**PA14_52610 Possible threonine aldolase in Pseudomonas aeruginosa**

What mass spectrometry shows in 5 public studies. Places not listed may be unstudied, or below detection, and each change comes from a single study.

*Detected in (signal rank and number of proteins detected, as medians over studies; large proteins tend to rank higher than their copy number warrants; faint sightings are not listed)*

pellicle biofilm	no. 400 of 1800 (1 study)
cultured cells	no. 1200 of 2700 (5 studies, 620 to 2000)

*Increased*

nutrient-replete growth vs 48 h nitrogen starvation — Pseudomonas aeruginosa UCBPP-PA14 cells in MOPS minimal medium — 2.8-fold (n=4)